Bacteroides thetaiotaomicron BT_2070, Citrate synthase

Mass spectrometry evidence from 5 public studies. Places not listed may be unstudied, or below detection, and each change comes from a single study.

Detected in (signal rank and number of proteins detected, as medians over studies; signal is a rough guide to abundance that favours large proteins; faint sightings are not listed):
  cultured cells (Bacteroides thetaiotaomicron with Agathobacter rectalis); rank 220 of 2000 (1 study)
  cultured cells; rank 230 of 1900 (4 studies, 46 to 250)

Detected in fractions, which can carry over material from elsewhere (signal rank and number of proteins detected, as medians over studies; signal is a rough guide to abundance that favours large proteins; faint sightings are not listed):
  cultured cells, membranes; rank 680 of 3200 (1 study)

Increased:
  Bacteroides thetaiotaomicron VPI-5482 cultures in minimal medium | egg-white protein vs yeast protein as sole carbon source | 1.6x (n=4)
  whole cells of Bacteroides thetaiotaomicron VPI-5482 | BT1221 (G6PDH) deletion vs wild type | 2.5x (n=6)
  whole cells of Bacteroides thetaiotaomicron VPI-5482 | rokA (glucokinase) deletion vs wild type | 2.8x (n=5)
  whole cells of Bacteroides thetaiotaomicron VPI-5482 | rokA deletion in ppGpp0 background vs ppGpp0 alone | 2.7x (n=6)

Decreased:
  whole cells of Bacteroides thetaiotaomicron VPI-5482 | ppGpp0 in rokA deletion vs rokA deletion alone | 2.2x (n=5)